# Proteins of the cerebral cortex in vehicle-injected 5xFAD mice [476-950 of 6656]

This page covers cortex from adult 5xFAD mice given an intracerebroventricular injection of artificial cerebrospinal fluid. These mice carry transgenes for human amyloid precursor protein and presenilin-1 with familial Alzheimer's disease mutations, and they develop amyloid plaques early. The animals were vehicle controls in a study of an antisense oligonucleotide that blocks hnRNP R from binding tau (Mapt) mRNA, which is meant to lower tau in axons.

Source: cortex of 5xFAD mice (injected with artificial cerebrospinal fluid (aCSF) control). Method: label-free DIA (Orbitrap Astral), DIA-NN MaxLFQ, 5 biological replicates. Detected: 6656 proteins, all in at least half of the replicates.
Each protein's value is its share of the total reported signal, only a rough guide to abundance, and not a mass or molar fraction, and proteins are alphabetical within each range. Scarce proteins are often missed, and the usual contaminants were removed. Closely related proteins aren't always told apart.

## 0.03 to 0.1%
gene,protein name
Acot13,Acyl-coenzyme A thioesterase 13
Actr2,Actin-related protein 2
Adh5,Alcohol dehydrogenase class-3
Akr1b1,Aldo-keto reductase family 1 member B1
Anxa3,Annexin A3
Apmap,Adipocyte plasma membrane-associated protein
Arfgef2,Brefeldin A-inhibited guanine nucleotide-exchange protein 2
Asah1,Acid ceramidase
Atox1,Copper transport protein ATOX1
Atp2b3,Calcium-transporting ATPase
Atp2b4,Plasma membrane calcium-transporting ATPase 4
Atp6v1c1,V-type proton ATPase subunit C 1
Atp6v1f,V-type proton ATPase subunit F
Camk1d,Calcium/calmodulin-dependent protein kinase type 1D
Cct8,T-complex protein 1 subunit theta
Cd200,OX-2 membrane glycoprotein
Cd81,CD81 antigen
Cd82,CD82 antigen
Clic4,Chloride intracellular channel protein 4
Crym,Ketimine reductase mu-crystallin
Cse1l,Exportin-2
Csrp1,Cysteine and glycine-rich protein 1
Cyc1,"Cytochrome c1, heme protein, mitochondrial"
Diras2,GTP-binding protein Di-Ras2
Dpp10,Inactive dipeptidyl peptidase 10
Dpysl5,Dihydropyrimidinase-related protein 5
Dync1li2,Cytoplasmic dynein 1 light intermediate chain 2
Eef2,Elongation factor 2
Ensa,Alpha-endosulfine
Fbxo2,F-box only protein 2
Fkbp3,Peptidyl-prolyl cis-trans isomerase FKBP3
Fmnl1,Formin-like protein 1
Gars1,Glycine--tRNA ligase
Gnas,Guanine nucleotide-binding protein G(s) subunit alpha isoforms short
Gnaz,Guanine nucleotide-binding protein G(z) subunit alpha
Gnb5,Guanine nucleotide-binding protein subunit beta-5
Gng13,Guanine nucleotide-binding protein G(I)/G(S)/G(O) subunit gamma-13
H4c1,Histone H4
Hdgf,Hepatoma-derived growth factor
Hdhd2,Haloacid dehalogenase-like hydrolase domain-containing protein 2
Hmgb1,High mobility group protein B1
Hmox1,Heme oxygenase 1
Hsd17b10,3-hydroxyacyl-CoA dehydrogenase type-2
Hsd17b12,Very-long-chain 3-oxoacyl-CoA reductase
Hspa2,Heat shock-related 70 kDa protein 2
Idh3g,"Isocitrate dehydrogenase [NAD] subunit gamma 1, mitochondrial"
Kiaa0513,Uncharacterized protein KIAA0513
Kras,GTPase KRas
L1cam,Neural cell adhesion molecule L1
Lancl1,Glutathione S-transferase LANCL1
Lap3,Cytosol aminopeptidase
Letm1,Mitochondrial proton/calcium exchanger protein
Lin7c,Protein lin-7 homolog C
Lingo1,Leucine-rich repeat and immunoglobulin-like domain-containing nogo receptor-interacting protein 1
Mapk9,Mitogen-activated protein kinase 9
Mtatp8,ATP synthase F(0) complex subunit 8
Ndufa6,NADH dehydrogenase [ubiquinone] 1 alpha subcomplex subunit 6
Ndufb5,"NADH dehydrogenase [ubiquinone] 1 beta subcomplex subunit 5, mitochondrial"
Ndufs2,"NADH dehydrogenase [ubiquinone] iron-sulfur protein 2, mitochondrial"
Ndufs6,"NADH dehydrogenase [ubiquinone] iron-sulfur protein 6, mitochondrial"
Ndufs8,"NADH dehydrogenase [ubiquinone] iron-sulfur protein 8, mitochondrial"
Nrcam,Neuronal cell adhesion molecule
Ogt,UDP-N-acetylglucosamine--peptide N-acetylglucosaminyltransferase 110 kDa subunit
Pabpc1,Polyadenylate-binding protein 1
Pacs1,Phosphofurin acidic cluster sorting protein 1
Pgm2l1,"Glucose 1,6-bisphosphate synthase"
Ppa1,Inorganic pyrophosphatase
Ppme1,Protein phosphatase methylesterase 1
Praf2,PRA1 family protein 2
Prxl2a,Peroxiredoxin-like 2A
Psma6,Proteasome subunit alpha type-6
Psmb3,Proteasome subunit beta type-3
Psmb6,Proteasome subunit beta type-6
Psph,Phosphoserine phosphatase
Pygb,"Glycogen phosphorylase, brain form"
Rab35,Ras-related protein Rab-35
Rab3c,Ras-related protein Rab-3C
Rad23b,UV excision repair protein RAD23 homolog B
Rap1gds1,Rap1 GTPase-GDP dissociation stimulator 1
Rap2b,Ras-related protein Rap-2b
Rheb,GTP-binding protein Rheb
Rhoa,Transforming protein RhoA
Rnpep,Aminopeptidase B
Rps25,Small ribosomal subunit protein eS25
S100a13,Protein S100-A13
Sdhb,"Succinate dehydrogenase [ubiquinone] iron-sulfur subunit, mitochondrial"
Sec22b,Vesicle-trafficking protein SEC22b
Sfxn1,Sideroflexin-1
Sh3bgrl3,SH3 domain-binding glutamic acid-rich-like protein 3
Slc12a5,Solute carrier family 12 member 5
Slc2a1,"Solute carrier family 2, facilitated glucose transporter member 1"
Slc30a3,Probable proton-coupled zinc antiporter SLC30A3
Slc8a2,Sodium/calcium exchanger 2
Sub1,Activated RNA polymerase II transcriptional coactivator p15
Syn3,Synapsin-3
Syp,Synaptophysin
Timm9,Mitochondrial import inner membrane translocase subunit Tim9
Tmem109,Voltage-gated monoatomic cation channel TMEM109
Tomm34,Mitochondrial import receptor subunit TOM34
Tomm40,Mitochondrial import receptor subunit TOM40 homolog
Tppp3,Tubulin polymerization-promoting protein family member 3
Tsn,Translin
Ube2k,Ubiquitin-conjugating enzyme E2 K
Vta1,Vacuolar protein sorting-associated protein VTA1 homolog

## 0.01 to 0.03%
symbol,description
4931406C07Rik,RIKEN cDNA 4931406C07 gene
Aak1,AP2-associated protein kinase 1
Abhd16a,Phosphatidylserine lipase ABHD16A
Acaa2,"3-ketoacyl-CoA thiolase, mitochondrial"
Acad9,"Complex I assembly factor ACAD9, mitochondrial"
Acadm,"Medium-chain specific acyl-CoA dehydrogenase, mitochondrial"
Acads,"Short-chain specific acyl-CoA dehydrogenase, mitochondrial"
Acbd6,Acyl-CoA-binding domain-containing protein 6
Acot2,"Acyl-coenzyme A thioesterase 2, mitochondrial"
Acsbg1,Long-chain-fatty-acid--CoA ligase ACSBG1
Acsl1,Long-chain-fatty-acid--CoA ligase 1
Acsl3,Fatty acid CoA ligase Acsl3
Acsl6,Long-chain-fatty-acid--CoA ligase 6
Actr3,Actin-related protein 3
Acyp1,Acylphosphatase-1
Adap1,ArfGAP with dual PH domains 1
Adk,Adenosine kinase
Adss1,Adenylosuccinate synthetase isozyme 1
Agpat1,1-acyl-sn-glycerol-3-phosphate acyltransferase alpha
Agpat3,1-acyl-sn-glycerol-3-phosphate acyltransferase gamma
Ahcyl1,S-adenosylhomocysteine hydrolase-like protein 1
Ahsa1,Activator of 90 kDa heat shock protein ATPase homolog 1
Aip,AH receptor-interacting protein
Ak2,"Adenylate kinase 2, mitochondrial"
Akap5,A-kinase anchor protein 5
Akr1a1,Aldo-keto reductase family 1 member A1
Ap1b1,AP-1 complex subunit beta-1
Ap3b2,AP-3 complex subunit beta-2
Apex1,DNA repair nuclease/redox regulator APEX1
Api5,Apoptosis inhibitor 5
Apod,Apolipoprotein D
App,Amyloid-beta precursor protein
Aqp4,Aquaporin-4
Arf6,ADP-ribosylation factor 6
Arhgap1,Rho GTPase-activating protein 1
Armc1,Armadillo repeat-containing protein 1
Armc10,Armadillo repeat-containing protein 10
Arpc3,Actin-related protein 2/3 complex subunit 3
Arpc5,Actin-related protein 2/3 complex subunit 5
Arsb,Arylsulfatase B
Aspa,Aspartoacylase
Ass1,Argininosuccinate synthase
Atg7,Ubiquitin-like modifier-activating enzyme ATG7
Atic,Bifunctional purine biosynthesis protein ATIC
Atl1,Atlastin-1
Bag6,Large proline-rich protein BAG6
Bcan,Brevican core protein
Bcas1,Breast carcinoma-amplified sequence 1 homolog
Bcat1,"Branched-chain-amino-acid aminotransferase, cytosolic"
Blmh,Bleomycin hydrolase
Blvra,Biliverdin reductase A
Btbd8,BTB/POZ domain-containing protein 8
Btf3l4,Transcription factor BTF3 homolog 4
C1qa,Complement C1q subcomponent subunit A
C1qb,Complement C1q subcomponent subunit B
Cbr1,Carbonyl reductase [NADPH] 1
Cbr3,Carbonyl reductase [NADPH] 3
Cct4,T-complex protein 1 subunit delta
Cct6a,T-complex protein 1 subunit zeta
Cd34,Hematopoietic progenitor cell antigen CD34
Celf2,CUGBP Elav-like family member 2
Cfl2,Cofilin-2
Clu,Clusterin
Clvs1,Clavesin-1
Clybl,"Citramalyl-CoA lyase, mitochondrial"
Cmpk2,"UMP-CMP kinase 2, mitochondrial"
Coa3,"Cytochrome c oxidase assembly factor 3 homolog, mitochondrial"
Coasy,Bifunctional coenzyme A synthase
Cops2,COP9 signalosome complex subunit 2
Cops4,COP9 signalosome complex subunit 4
Cops8,COP9 signalosome complex subunit 8
Coq9,"Ubiquinone biosynthesis protein COQ9, mitochondrial"
Cox5a,"Cytochrome c oxidase subunit 5A, mitochondrial"
Cox6a1,"Cytochrome c oxidase subunit 6A1, mitochondrial"
Cpe,Carboxypeptidase E
Cracdl,Capping protein inhibiting regulator of actin like
Crat,Carnitine O-acetyltransferase
Creld1,Protein disulfide isomerase Creld1
Crip2,Cysteine-rich protein 2
Crk,Adapter molecule crk
Cryab,Alpha-crystallin B chain
Cryz,Quinone oxidoreductase
Ctsa,Lysosomal protective protein
Ctsz,Cathepsin Z
Cul3,Cullin-3
Cuta,Protein CutA
Cyp46a1,Cholesterol 24-hydroxylase
Cyria,CYFIP-related Rac1 interactor A
Dctn2,Dynactin subunit 2
Ddost,Dolichyl-diphosphooligosaccharide--protein glycosyltransferase 48 kDa subunit
Dgkh,Diacylglycerol kinase eta
Dhrs1,Dehydrogenase/reductase SDR family member 1
Dlg2,Disks large homolog 2
Dnajc6,Auxilin
Dnm3,Dynamin-3
Dpp6,A-type potassium channel modulatory protein DPP6
Dtd1,D-aminoacyl-tRNA deacylase 1
Dync1li1,Cytoplasmic dynein 1 light intermediate chain 1
Dynlrb1,Dynein light chain roadblock-type 1
Echs1,"Enoyl-CoA hydratase, mitochondrial"
Eci1,"Enoyl-CoA delta isomerase 1, mitochondrial"
Eci2,Enoyl-CoA delta isomerase 2
Eif4g1,Eukaryotic translation initiation factor 4 gamma 1
Enoph1,Enolase-phosphatase E1
Entpd2,Ectonucleoside triphosphate diphosphohydrolase 2
Epb41l3,Band 4.1-like protein 3
Ephb6,Ephrin type-B receptor 6
Ephx1,Epoxide hydrolase 1
Ethe1,"Persulfide dioxygenase ETHE1, mitochondrial"
Exoc7,Exocyst complex component 7
F3,Tissue factor
Fah,Fumarylacetoacetase
Fam162a,Protein FAM162A
Fam210a,Protein FAM210A
Farsb,Phenylalanine--tRNA ligase beta subunit
Fubp1,Far upstream element-binding protein 1
Fundc2,FUN14 domain-containing protein 2
Fxyd6,FXYD domain-containing ion transport regulator 6
Gaa,Lysosomal alpha-glucosidase
Gabra1,Gamma-aminobutyric acid receptor subunit alpha-1
Ganab,Neutral alpha-glucosidase AB
Gart,Trifunctional purine biosynthetic protein adenosine-3
Gdap1,Ganglioside-induced differentiation-associated protein 1
Gdap1l1,Ganglioside-induced differentiation-associated protein 1-like 1
Gdpd1,Lysophospholipase D GDPD1
Gga3,ADP-ribosylation factor-binding protein GGA3
Glrx3,Glutaredoxin-3
Glul,Glutamine synthetase
Gmps,GMP synthase [glutamine-hydrolyzing]
Gnai1,Guanine nucleotide-binding protein G(i) subunit alpha-1
Gorasp2,Golgi reassembly-stacking protein 2
Gpr37l1,G-protein coupled receptor 37-like 1
Gps1,COP9 signalosome complex subunit 1
Gpx1,Glutathione peroxidase 1
Gria2,Glutamate receptor 2
Grk2,Beta-adrenergic receptor kinase 1
Gsto1,Glutathione S-transferase omega-1
Gstz1,Maleylacetoacetate isomerase
Hadha,"Trifunctional enzyme subunit alpha, mitochondrial"
Hdgfl3,Hepatoma-derived growth factor-related protein 3
Hebp1,Heme-binding protein 1
Hgs,Hepatocyte growth factor-regulated tyrosine kinase substrate
Hibadh,"3-hydroxyisobutyrate dehydrogenase, mitochondrial"
Hibch,"3-hydroxyisobutyryl-CoA hydrolase, mitochondrial"
Hint3,Adenosine 5'-monophosphoramidase HINT3
Hmox2,Heme oxygenase 2
Hnrnpab,Heterogeneous nuclear ribonucleoprotein A/B
Hpcal1,Hippocalcin-like protein 1
Hpcal4,Hippocalcin-like protein 4
Hsbp1,Heat shock factor-binding protein 1
Hspa1b,Heat shock 70 kDa protein 1B
Hyou1,Hypoxia up-regulated protein 1
Igsf8,Immunoglobulin superfamily member 8
Immt,MICOS complex subunit Mic60
Inpp1,Inositol polyphosphate 1-phosphatase
Ipo5,Importin-5
Ipo7,Importin-7
Irgq,Immunity-related GTPase family Q protein
Jam3,Junctional adhesion molecule C
Kctd12,BTB/POZ domain-containing protein KCTD12
Khsrp,Far upstream element-binding protein 2
Kpnb1,Importin subunit beta-1
Lgals1,Galectin-1
Lnpk,Endoplasmic reticulum junction formation protein lunapark
Lonp1,"Lon protease homolog, mitochondrial"
Lrp1,Prolow-density lipoprotein receptor-related protein 1
Lsm3,U6 snRNA-associated Sm-like protein LSm3
Lta4h,Leukotriene A-4 hydrolase
Lyrm7,Complex III assembly factor LYRM7
Map2k6,Dual specificity mitogen-activated protein kinase kinase 6
Map4,Microtubule-associated protein 4
Map6d1,MAP6 domain-containing protein 1
Mapk10,Mitogen-activated protein kinase 10
Mapre1,Microtubule-associated protein RP/EB family member 1
Mapre2,Microtubule-associated protein RP/EB family member 2
Mapre3,Microtubule-associated protein RP/EB family member 3
Mat2a,S-adenosylmethionine synthase isoform type-2
Mat2b,Methionine adenosyltransferase 2 subunit beta
Me1,NADP-dependent malic enzyme
Mgll,Monoglyceride lipase
Mien1,Migration and invasion enhancer 1
Mob4,MOB-like protein phocein
Mpst,3-mercaptopyruvate sulfurtransferase
Mrpl12,Large ribosomal subunit protein bL12m
Msrb2,"Methionine-R-sulfoxide reductase B2, mitochondrial"
Mtarc2,Mitochondrial amidoxime reducing component 2
Mtnd1,NADH-ubiquinone oxidoreductase chain 1
Nae1,NEDD8-activating enzyme E1 regulatory subunit
Napg,Gamma-soluble NSF attachment protein
Naxd,ATP-dependent (S)-NAD(P)H-hydrate dehydratase
Ncan,Neurocan core protein
Nckap1,Nck-associated protein 1
Ndrg1,Protein NDRG1
Ndufa10,"NADH dehydrogenase [ubiquinone] 1 alpha subcomplex subunit 10, mitochondrial"
Ndufa12,NADH dehydrogenase [ubiquinone] 1 alpha subcomplex subunit 12
Ndufab1,"Acyl carrier protein, mitochondrial"
Ndufb3,NADH dehydrogenase [ubiquinone] 1 beta subcomplex subunit 3
Ndufb8,"NADH dehydrogenase [ubiquinone] 1 beta subcomplex subunit 8, mitochondrial"
Ndufs7,"NADH dehydrogenase [ubiquinone] iron-sulfur protein 7, mitochondrial"
Ngef,Ephexin-1
Nme2,Nucleoside diphosphate kinase B
Nnt,"NAD(P) transhydrogenase, mitochondrial"
Nol3,Nucleolar protein 3
Nptx1,Neuronal pentraxin-1
Nrgn,Neurogranin
Nsfl1c,NSFL1 cofactor p47
Nt5c,"5'(3')-deoxyribonucleotidase, cytosolic type"
Ntm,Neurotrimin
Nudc,Nuclear migration protein nudC
Numbl,Numb-like protein
Nutf2,Nuclear transport factor 2
Oat,"Ornithine aminotransferase, mitochondrial"
Ociad1,OCIA domain-containing protein 1
Oga,Protein O-GlcNAcase
Opa3,Optic atrophy 3 protein homolog
Opcml,Opioid binding protein/cell adhesion molecule-like
Osbpl1a,Oxysterol-binding protein-related protein 1
Pa2g4,Proliferation-associated protein 2G4
Pafah1b3,Platelet-activating factor acetylhydrolase IB subunit alpha1
Paics,Bifunctional phosphoribosylaminoimidazole carboxylase/phosphoribosylaminoimidazole succinocarboxamide synthetase
Pak2,Serine/threonine-protein kinase PAK 2
Pals2,Protein PALS2
Pcca,"Propionyl-CoA carboxylase alpha chain, mitochondrial"
Pcdh1,Protocadherin 1
Pdcd10,Programmed cell death protein 10
Pdcd5,Programmed cell death protein 5
Pdcd6,Programmed cell death protein 6
Pdcd6ip,Programmed cell death 6-interacting protein
Pde1a,"Dual specificity calcium/calmodulin-dependent 3',5'-cyclic nucleotide phosphodiesterase 1A"
Pde1b,"Dual specificity calcium/calmodulin-dependent 3',5'-cyclic nucleotide phosphodiesterase 1B"
Pdia4,Protein disulfide-isomerase A4
Pdxk,Pyridoxal kinase
Pef1,Peflin
Pex5l,PEX5-related protein
Pfdn1,Prefoldin subunit 1
Pgd,"6-phosphogluconate dehydrogenase, decarboxylating"
Pgls,6-phosphogluconolactonase
Phb1,Prohibitin 1
Phf20l1,PHD finger protein 20-like protein 1
Phyhipl,Phytanoyl-CoA hydroxylase-interacting protein-like
Plcb1,"1-phosphatidylinositol 4,5-bisphosphate phosphodiesterase beta-1"
Plcl1,Inactive phospholipase C-like protein 1
Plcl2,Inactive phospholipase C-like protein 2
Pllp,Plasmolipin
Plpbp,Pyridoxal phosphate homeostasis protein
Plpp3,Phospholipid phosphatase 3
Pls1,Plastin-1
Pls3,Plastin-3
Por,NADPH--cytochrome P450 reductase
Ppa2,"Inorganic pyrophosphatase 2, mitochondrial"
Ppm1a,Protein phosphatase 1A
Ppm1h,Protein phosphatase 1H
Ppp1r2,Protein phosphatase inhibitor 2
Ppp2r5a,Serine/threonine-protein phosphatase 2A 56 kDa regulatory subunit alpha isoform
Ppp2r5d,Serine/threonine-protein phosphatase 2A 56 kDa regulatory subunit
Prdx3,"Thioredoxin-dependent peroxide reductase, mitochondrial"
Prkacb,cAMP-dependent protein kinase catalytic subunit beta
Prkar2b,cAMP-dependent protein kinase type II-beta regulatory subunit
Prkcsh,Glucosidase 2 subunit beta
Prrt2,Proline-rich transmembrane protein 2
Psd3,PH and SEC7 domain-containing protein 3
Psip1,PC4 and SFRS1-interacting protein
Psma2,Proteasome subunit alpha type-2
Psma3,Proteasome subunit alpha type-3
Psma5,Proteasome subunit alpha type-5
Psmb7,Proteasome subunit beta type-7
Psmc2,26S proteasome regulatory subunit 7
Psmc3,26S proteasome regulatory subunit 6A
Psmd1,26S proteasome non-ATPase regulatory subunit 1
Psmd11,26S proteasome non-ATPase regulatory subunit 11
Psmd13,26S proteasome non-ATPase regulatory subunit 13
Psmd14,26S proteasome non-ATPase regulatory subunit 14
Psmd2,26S proteasome non-ATPase regulatory subunit 2
Psmd3,26S proteasome non-ATPase regulatory subunit 3
Psmd6,26S proteasome non-ATPase regulatory subunit 6
Psmd8,26S proteasome non-ATPase regulatory subunit 8
Psmd9,26S proteasome non-ATPase regulatory subunit 9
Ptges3,Prostaglandin E synthase 3
Ptpn11,Tyrosine-protein phosphatase non-receptor type 11
Rab21,Ras-related protein Rab-21
Rab31,Ras-related protein Rab-31
Rab39b,Ras-related protein Rab-39B
Rab4b,Ras-related protein Rab-4B
Rab5c,Ras-related protein Rab-5C
Rab6b,Ras-related protein Rab-6B
Rabggta,Geranylgeranyl transferase type-2 subunit alpha
Rac1,Ras-related C3 botulinum toxin substrate 1
Ralb,Ras-related protein Ral-B
Ranbp1,Ran-specific GTPase-activating protein
Rgs7,Regulator of G-protein signaling 7
Rhob,Rho-related GTP-binding protein RhoB
Rnh1,Ribonuclease inhibitor
Rph3a,Rabphilin-3A
Rpn1,Dolichyl-diphosphooligosaccharide--protein glycosyltransferase subunit 1
Rps12,Small ribosomal subunit protein eS12
S100b,Protein S100-B
Sars1,"Serine--tRNA ligase, cytoplasmic"
Sbds,Ribosome maturation protein SBDS
Sccpdh,Saccharopine dehydrogenase-like oxidoreductase
Scp2,Sterol carrier protein 2
Scrn1,Secernin-1
Scrn3,Secernin-3
Sdr39u1,Epimerase family protein SDR39U1
Sec31a,Protein transport protein Sec31A
Sec61b,Protein transport protein Sec61 subunit beta
Selenbp1,Methanethiol oxidase
Septin7,Septin-7
Septin9,Septin-9
Sgip1,SH3-containing GRB2-like protein 3-interacting protein 1
Sgta,Small glutamine-rich tetratricopeptide repeat-containing protein alpha
Sgtb,Small glutamine-rich tetratricopeptide repeat-containing protein beta
Sh3bgrl,Adapter Sh3bgrl
Sh3glb1,Endophilin-B1
Slc16a1,Monocarboxylate transporter 1
Slc1a4,Neutral amino acid transporter A
Slc25a23,Mitochondrial adenyl nucleotide antiporter SLC25A23
Slc25a27,Mitochondrial uncoupling protein 4
Slc2a3,"Solute carrier family 2, facilitated glucose transporter member 3"
Slc32a1,Vesicular inhibitory amino acid transporter
Slc6a17,Sodium-dependent neutral amino acid transporter SLC6A17
Slc6a9,Sodium- and chloride-dependent glycine transporter 1
Slc7a5,Large neutral amino acids transporter small subunit 1
Smap1,Stromal membrane-associated protein 1
Smap2,Stromal membrane-associated protein 2
Sncg,Gamma-synuclein
Snx12,Sorting nexin-12
Snx3,Sorting nexin-3
Sptbn1,"Spectrin beta chain, non-erythrocytic 1"
Sri,Sorcin
Stx12,Syntaxin-12
Stx7,Syntaxin-7
Sv2a,Synaptic vesicle glycoprotein 2A
Synpo,Synaptopodin
Syt2,Synaptotagmin-2
Tagln2,Transgelin-2
Tbca,Tubulin-specific chaperone A
Tbcb,Tubulin-folding cofactor B
Tceal5,Transcription elongation factor A protein-like 5
Tcof1,Treacle protein
Them6,Protein THEM6
Thop1,Thimet oligopeptidase
Timm8a1,Mitochondrial import inner membrane translocase subunit Tim8 A
Tiprl,TIP41-like protein
Tmed10,Transmembrane emp24 domain-containing protein 10
Tmed9,Transmembrane emp24 domain-containing protein 9
Tmem33,Transmembrane protein 33
Tmx1,Thioredoxin-related transmembrane protein 1
Tomm22,Mitochondrial import receptor subunit TOM22 homolog
Tpd52,Tumor protein D52
Tpd52l2,Tumor protein D54
Tpt1,Translationally-controlled tumor protein
Tsc22d1,TSC22 domain family protein 1
Ttyh3,Protein tweety homolog 3
Tubb6,Tubulin beta-6 chain
Txn2,"Thioredoxin, mitochondrial"
Txndc12,Thioredoxin domain-containing protein 12
Txnrd1,"Thioredoxin reductase 1, cytoplasmic"
Ube2m,NEDD8-conjugating enzyme Ubc12
Ubl4a,Ubiquitin-like protein 4A
Ubqln1,Ubiquilin-1
Ubqln2,Ubiquilin-2
Uqcr10,Cytochrome b-c1 complex subunit 9
Uqcrq,Cytochrome b-c1 complex subunit 8
Vat1l,Synaptic vesicle membrane protein VAT-1 homolog-like
Vma21,Vacuolar ATPase assembly integral membrane protein Vma21
Vps26a,Vacuolar protein sorting-associated protein 26A
Wars1,"Tryptophan--tRNA ligase, cytoplasmic"
Wasl,Actin nucleation-promoting factor WASL
Wipf2,WAS/WASL-interacting protein family member 2
Xpo1,Exportin-1
Yars1,"Tyrosine--tRNA ligase, cytoplasmic"